**H2-Ab1 – H-2 class II histocompatibility antigen, A beta chain, Mus musculus**

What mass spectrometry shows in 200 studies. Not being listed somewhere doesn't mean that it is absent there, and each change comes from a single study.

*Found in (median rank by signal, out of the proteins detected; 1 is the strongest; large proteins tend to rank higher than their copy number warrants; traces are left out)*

cortical thymic epithelial cells: no. 17 of 2900 (1 study)
spinal cord macrophages: no. 37 of 8400 (1 study)
activated B cells: no. 58 of 7800 (2 studies, 50 to 67)
MutuDC cells: no. 83 of 6400 (1 study)
intestinal dendritic cells: no. 37 of 580 (1 study)
B cells: no. 130 of 4700 (2 studies, 65 to 200)
marginal zone B cells: no. 150 of 4900 (1 study)
splenic marginal zone B cells: no. 160 of 4900 (1 study)
splenic red pulp macrophages: no. 180 of 6400 (1 study)
spleen B cells: no. 190 of 5900 (2 studies, 150 to 230)
bone marrow-derived dendritic cells (Mus musculus with Murine coronavirus): no. 170 of 2600 (1 study)
bone marrow-derived dendritic cells: no. 200 of 2900 (2 studies, 42 to 350)
small intestine epithelium: no. 260 of 4900 (1 study)
thymus: no. 350 of 7800 (3 studies, 180 to 1300)
spleen: no. 390 of 6300 (12 studies, middle half 200 to 970)
cecal submucosal edema: no. 240 of 2100 (1 study)
colon (Mus musculus with Citrobacter rodentium): no. 390 of 4700 (1 study)
ileum: no. 240 of 1600 (3 studies, 230 to 460)
dorsal root ganglion macrophages: no. 360 of 1900 (1 study)
type II pneumocytes: no. 390 of 1600 (1 study)
liver-recruited macrophages: no. 710 of 4600 (1 study)
alveolar macrophages: no. 670 of 4000 (1 study)
back skin dermis: no. 460 of 1900 (1 study)
forearm bone: no. 860 of 6400 (1 study)
calvaria: no. 780 of 4600 (1 study)
femur: no. 920 of 6200 (1 study)
lung tumor: no. 850 of 5000 (2 studies, 240 to 1500)
ileum (Mus musculus with Schistosoma mansoni): no. 410 of 1100 (1 study)
proximal colon: no. 990 of 5900 (1 study)
pelvis: no. 1000 of 6100 (1 study)
small intestine: no. 1100 of 6900 (1 study)
gonadal white adipocytes: no. 1200 of 7600 (1 study)
distal colon: no. 1100 of 6000 (1 study)
bronchoalveolar lavage fluid: no. 600 of 1900 (2 studies, 450 to 760)
peritoneal exudate cells: no. 990 of 4700 (1 study)
hepatocellular carcinoma tumor: no. 490 of 1100 (1 study)
feces: no. 470 of 990 (1 study)
cecum: no. 1100 of 4200 (1 study)
blood myeloid cells: no. 1300 of 6000 (1 study)
bone marrow pro/pre-B cells: no. 1100 of 4200 (1 study)
feces (microbial community with Mus musculus): no. 510 of 750 (1 study)
bone marrow: no. 1400 of 5800 (2 studies, 1100 to 1800)
intestinal crypts: no. 1200 of 3800 (2 studies, 290 to 2000)
epididymal white adipose tissue: no. 1300 of 4400 (3 studies, 1200 to 1600)
lung: no. 1400 of 5400 (18 studies, middle half 1000 to 2200)
CD4+ T cells: no. 1700 of 7100 (5 studies, 690 to 4000)
activated T cells: no. 940 of 2300 (1 study)
subcutaneous white adipose tissue: no. 1600 of 6100 (3 studies, 850 to 3900)
preosteoclasts: no. 1500 of 5600 (1 study)
gonadal white adipose tissue: no. 680 of 1000 (1 study)
colon: no. 1200 of 3400 (11 studies, middle half 1100 to 1400)
intestine: no. 1700 of 6000 (4 studies, 750 to 2800)
ear dermis: no. 950 of 2000 (1 study)
jejunum: no. 1900 of 7600 (2 studies, 500 to 3400)
visceral adipose tissue: no. 1800 of 6300 (2 studies, 1300 to 2200)
kidney (Mus musculus with Mouse kidney parvovirus): no. 1000 of 2100 (1 study)
peritoneal macrophages: no. 1900 of 6800 (1 study)
liver sinusoidal endothelial cells: no. 1900 of 6500 (1 study)
subcutaneous adipose tissue: no. 1900 of 6200 (2 studies, 660 to 3100)
ovary: no. 1800 of 5900 (1 study)
stomach: no. 2200 of 7700 (1 study)
colonic mucus: no. 990 of 1500 (1 study)
peritoneal mast cells: no. 1700 of 4700 (1 study)
activated splenocytes: no. 1800 of 5000 (1 study)
T cells: no. 2000 of 6100 (3 studies, 1200 to 3700)
bone marrow-derived macrophages: no. 2000 of 5600 (6 studies, 440 to 5100)
diaphragm: no. 2400 of 6100 (1 study)
gastric epithelial cells: no. 2000 of 4400 (1 study)
naive CD8+ T cells: no. 2200 of 4700 (2 studies, 1900 to 2400)
colon epithelial cells: no. 2600 of 6800 (1 study)
CD8+ T cells: no. 2700 of 7100 (4 studies, 2500 to 4900)
adipose tissue: no. 2600 of 6500 (1 study)
abscess interface (Mus musculus with Staphylococcus aureus): no. 1500 of 2200 (1 study)
brown adipose tissue: no. 2600 of 6000 (5 studies, 1500 to 3400)
kidney: no. 2600 of 5800 (11 studies, middle half 2400 to 2900)
aorta: no. 2300 of 4400 (3 studies, 1700 to 2800)
thoracic aorta: no. 3100 of 7900 (1 study)
lineage-negative bone marrow cells: no. 2200 of 4000 (1 study)
skin: no. 2700 of 5500 (2 studies, 1200 to 4200)
alveolar type 2 cells: no. 2300 of 3700 (1 study)
sciatic nerve: no. 3200 of 7000 (3 studies, 1800 to 3700)
pancreas: no. 3300 of 7400 (2 studies, 2600 to 4000)
paw skin: no. 3200 of 6900 (2 studies, 3100 to 3300)
naive CD4+ T cells: no. 2600 of 4200 (2 studies)
dorsal root ganglion: no. 3900 of 8800 (2 studies, 3400 to 4400)
kidney glomerulus: no. 4000 of 8800 (1 study)
heart: no. 3200 of 5500 (5 studies, 2000 to 3800)
intestinal epithelial cells: no. 3700 of 7300 (1 study)
hippocampus: no. 3600 of 6800 (1 study)
activated CD4+ T cells: no. 3000 of 4400 (1 study)
liver: no. 3500 of 5900 (18 studies, middle half 3100 to 4000)
gonadal adipose tissue: no. 3900 of 6400 (1 study)
pancreatic islets: no. 3800 of 5900 (5 studies, 950 to 5200)
colon epithelium (Mus musculus with Citrobacter rodentium): no. 4000 of 6300 (1 study)
lymph node T cells: no. 4300 of 7000 (1 study)
γδT17 cells: no. 4000 of 6100 (1 study)
Th2 cells: no. 4400 of 7100 (1 study)
cortex: no. 4400 of 6700 (1 study)

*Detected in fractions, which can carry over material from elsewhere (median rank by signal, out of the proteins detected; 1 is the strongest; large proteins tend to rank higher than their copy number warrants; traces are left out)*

splenic dendritic cells, intracellular compartment: no. 24 of 1500 (1 study)
splenic dendritic cells, plasma membrane: no. 27 of 1400 (1 study)
cytotoxic T cells, extracellular vesicles: no. 69 of 1500 (1 study)
bone marrow-derived dendritic cells, phagosomes: no. 91 of 2300 (1 study)
bone marrow, membranes: no. 190 of 8500 (1 study)
spleen, integral membranes: no. 130 of 2200 (1 study)
COPI vesicles: no. 110 of 560 (1 study)
lung, extracellular vesicles: no. 260 of 2600 (1 study)
intestine, integral membranes: no. 250 of 1900 (1 study)
lung, integral membranes: no. 320 of 2200 (1 study)
bone marrow, cytoplasm: no. 930 of 7300 (1 study)
induced regulatory T cells, cell surface: no. 700 of 2400 (1 study)
lung, nuclear extract: no. 1500 of 7400 (1 study)
gonadal white adipocytes, culture medium: no. 1500 of 6900 (1 study)

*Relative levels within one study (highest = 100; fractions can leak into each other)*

spleen 100, lung 56, thymus 6
spleen 100, lung 34, subcutaneous white adipose tissue 32, gonadal adipose tissue 29, down to stomach 13
fractions of 4T1 cells: blebbisomes 100

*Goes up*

Cmtr1 conditional knockout vs control — naive CD4 T cells from mouse lymph nodes, FACS sorted and activated for 20 h on plate-bound anti-CD3 and anti-CD28 — 1.5× (n=4)
obese vs lean mice, ultracentrifugation-isolated AdEVs — adipocyte-derived extracellular vesicles from epididymal white adipose tissue of male C57BL/6J mice, isolated by ultracentrifugation — 1.6× (n=4)
LPS + IL-4 stimulation vs naive — primary B cells from mouse lymph nodes, activated in culture — 2.9× (n=3)
activated vs naive — primary B cells from mouse lymph nodes — 2.1× (n=3)
LPS and IL-4 (24 h) vs naive — CD19+ B cells sorted from lymph nodes of adult C57BL/6 mice — 3.3× (n=3)
anti-CD40 (40 h) vs naive — B cells purified from lymph nodes of adult C57BL/6 mice — 2× (n=3)
anti-CD40 + IL-4 (40 h) vs naive — B cells purified from lymph nodes of adult C57BL/6 mice — 2.7× (n=3)
anti-IgM + anti-CD40 + IL-4 (40 h) vs naive — B cells purified from lymph nodes of adult C57BL/6 mice — 2× (n=3)
anti-IgM + IL-4 (40 h) vs naive — B cells purified from lymph nodes of adult C57BL/6 mice — 2× (n=3)
12 days after Trypanosoma brucei brucei infection vs before infection, in haptoglobin-knockout mice — blood plasma of haptoglobin-knockout mice — quantified only in Hp-/-, infected (n=3)
Compound 27 Elovl1 inhibitor (5 days) vs vehicle — cytoplasmic fraction of bone marrow cells from INR leukemic mice co-cultured with bone marrow endothelial cells — 2.3× (n=3)
MHV-A59 infection (16 h) vs mock — GM-CSF-induced bone marrow-derived dendritic cells from mice — 2.4× (n=3)
Emc3 knockout vs floxed control — brown adipose tissue of mice — 3.4× (n=3)
CD3/CD28 activation for 48 h vs non-stimulated, empty vector — primary CD4+ T cells from mice transduced with an empty vector — 2.1× (n=4)
treated vs untreated — distal colon of mice — 1.7× (n=8)
RDEB vs wild type, 10 weeks old — forepaws of mice — 3× (n=3)
LPS (12 h) vs untreated — immortalised bone marrow-derived macrophages (iBMDM) from mice, control sgRNA — quantified only in WT LPS 12 h (n=4)
Pkd1nl/nl vs wild type — extracted fraction of kidneys from mice — 4× (n=4)
liver-specific Uox knockout vs control — kidney of mice with hepatocyte-specific Uox deletion and control mice — 4.7× (n=6)
old (20 months) vs young (3 months) — left ventricle of male C57BL/6J mice — 2× (n=5)
AML1-ETO-driven vs MLL-AF9-driven leukemia — leukemia stem cell-enriched GFP+Kit+ bone marrow cells from mice transplanted with LSK cells transduced with an oncogene — 9.7× (n=4)
Slc6a6 (TauT) knockout vs wild type — Lin-negative leukemia stem cells sorted from spleens of leukemic mice — 2.8× (n=5)
CDAHFD vs regular chow — liver of mice — 2.1× (n=6)
hepatocyte Tsc1 knockout vs wild type — livers of adult female mice after 24 h fasting — 1.5× (n=4)
hepatocyte Tsc1 knockout with RagA GTP vs wild type — livers of adult female mice after 24 h fasting — 2.2× (n=4)
advanced NASH (fibrotic) vs normal — liver of mice — 5.6× (n=8)
hepatocyte-specific Atg7 knockout vs control — cytoplasmic fraction of livers from 3-month-old C57BL/6 mice — 5.1×
fast food-mimicking diet vs low-fat diet, both at 22 °C for 24 weeks — liver of adult male mice — 2.4× (n=6)
high-fat diet vs normal chow diet — liver of mice — 1.6× (n=8)
Nedd4-2 conditional knockout vs control, both on vehicle food — lungs of adult mice with doxycycline-inducible Nedd4-2 deletion in lung epithelial cells and littermate controls — 1.6× (n=8)
bleomycin vs saline, in Vcan heterozygous mice — lung tissue of mice — 1.9× (n=3)
APP NL-G-F knock-in vs wild type, 12 months old — CD11b-positive microglia isolated from cerebrum of mice — 22× (n=3)
human P301L tau AAV vs control AAV, without prior alcohol — FACS-sorted microglia from brains of adult C57BL/6 mice — 3.4× (n=15)
bafilomycin A1 vs mock — MutuDC dendritic cell line from mouse — 2× (n=3)
cerulein-induced acute pancreatitis vs sham — pancreas of mice — 2.4× (n=6)
IFN-γ activation vs resting — phagosomes isolated from RAW264.7 mouse macrophages — quantified only in IFN-γ (n=3)
Pkp2 conditional knockout vs control — right ventricle of mice — 1.4× (n=5)
14-week-old vs 4-week-old females — sciatic nerve of C57BL/6J mice — 3.1× (n=3)
4 weeks vs 1 week of age — spleen of C57BL/6J mice — 7.1× (n=10)
Marchf1 knockout vs wild type — splenic dendritic cells of mice — 13× (n=2)
old (20 months) vs young (3 months) — ventricular septum of male C57BL/6J mice — 1.6× (n=5)

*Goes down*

LPS plus dexamethasone vs LPS alone (24 h) — bone marrow-derived macrophages differentiated in vitro with M-CSF from C57BL/6J mice — 1.7× (n=4)
leukemia with heterozygous mutant IL7R vs control pro/pre-B cells — sorted CD45-intermediate B220-intermediate IgM-negative pro- and pre-B cell precursors from bone marrow of mice — 4.9× (n=3)
FOXK1 overexpression vs empty vector, both activated with CD3/CD28 for 48 h — primary CD4+ T cells from mice transduced with a Foxk1 vector vs primary CD4+ T cells from mice transduced with an empty vector — 2.9× (n=4)
CD3/CD28 stimulation for 48 h vs not stimulated, Foxk1 knockout — CD8+ T cells from wild-type mice — 3× (n=4)
CRM12 C. rodentium-attached cells (6 dpi) vs uninfected — EpCAM+ colonic epithelial cells sorted from distal colon of C57BL/6 mice — 2.2× (n=3)
C. rodentium-attached vs non-attached cells, wild-type infection at 6 dpi — EpCAM+ colonic epithelial cells sorted from distal colon of C57BL/6 mice — 1.7× (n=3)
ischemia-reperfusion injury vs sham, both on control diet — kidney of male mice — 2.3× (n=3)
cold (5 °C) vs thermoneutral (30 °C), 3 weeks — liver of male C57BL/6J mice — 1.7× (n=8)
pirfenidone vs vehicle in Nedd4-2 conditional knockout mice — lungs of adult mice with doxycycline-inducible Nedd4-2 deletion in lung epithelial cells and littermate controls — 1.6× (n=8)
CpG vs mock — MutuDC dendritic cell line from mouse — 1.6× (n=3)
24 h 2D culture of primary hepatocytes vs whole liver — primary hepatocytes isolated from liver of adult male C57BL/6NTac mice and 2D-cultured vs liver of adult male C57BL/6NTac mice — 3.1× (n=8)
cold (5 °C) vs thermoneutral (30 °C), 3 weeks — subcutaneous white adipose tissue of male C57BL/6J mice — 3.5× (n=5)
IRE1 knockout vs wild type — murine T cells — 1.7× (n=3)
5% protein vs 20% protein diet, both high-carbohydrate, wild type — white adipose tissue of mice — 1.8× (n=4)

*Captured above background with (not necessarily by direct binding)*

biotin added vs no biotin, after yeast cell uptake — streptavidin pull-downs from mouse MuTuDC dendritic cells expressing TurboID-IRAP — 5.5× (n=4)

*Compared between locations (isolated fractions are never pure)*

dorsal spinal cord vs dorsal root ganglia — Mus musculus — quantified only in DRG (n=6)
kidney vs liver, ZT4 — Mus musculus nuclear extract — 3.5× higher (n=3)
kidney vs liver, ZT7 — Mus musculus nuclear extract — 3.4× higher (n=3)
kidney vs liver, ZT10 — Mus musculus nuclear extract — 1.9× higher (n=3)
lung vs liver, ZT7 — Mus musculus nuclear extract — 11× higher (n=3)
lung vs liver, ZT10 — Mus musculus nuclear extract — 5.5× higher (n=3)
sorted mast cells vs total peritoneal exudate cells — Mus musculus — 2.5× lower (n=6)
pDC vs cDC1 — Mus musculus — 5.2× lower (n=4)
pDC vs cDC2 — Mus musculus — 2.3× lower (n=4)
TIS vs parental cell lysate — Mus musculus T-cell blasts — 4.1× higher (n=3)
exosomes vs parental cell lysate — Mus musculus T-cell blasts — 11× higher (n=3)
thymus vs spleen — Mus musculus — 19× lower (n=3)